Drosophila S2 cell proteins captured by 2'-5' oligoadenylate versus ATP

S2 cell lysates from Drosophila melanogaster were incubated with bead-bound, biotin-labelled 2'-5' oligoadenylate or with ATP as control, and bound proteins were identified by mass spectrometry. In mammals 2'-5' oligoadenylate is an antiviral second messenger made by interferon-induced OAS enzymes that activates the ribonuclease RNase L; this vertebrate pathway has no known counterpart in flies.

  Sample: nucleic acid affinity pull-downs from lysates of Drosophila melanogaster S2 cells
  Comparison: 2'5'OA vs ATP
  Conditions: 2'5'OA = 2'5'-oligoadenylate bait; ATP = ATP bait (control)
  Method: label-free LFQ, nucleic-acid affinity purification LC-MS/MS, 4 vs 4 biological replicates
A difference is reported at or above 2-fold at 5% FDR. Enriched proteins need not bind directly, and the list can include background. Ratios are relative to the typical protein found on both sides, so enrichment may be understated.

Of 546 proteins tested, 3 were enriched.

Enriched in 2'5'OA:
gene	protein id	protein name	factor	q
Dmel\CG1703	Q9VYW4	ATP-binding cassette sub-family F member 1	410-fold	0.002
Dmel\CG9330	Q9VW13	ATP-binding cassette sub-family F member 3	260-fold	3e-06
pix	Q9VSS1	Protein Pixie	5.2-fold	0.0002

A handful of proteins bind preferentially. Three of them are ATP-binding cassette proteins of the F and E subfamilies: the fly homologues of ABCF1 (CG1703) and ABCF3 (CG9330), and pix, the homologue of ABCE1, which in mammals is known as the RNase L inhibitor.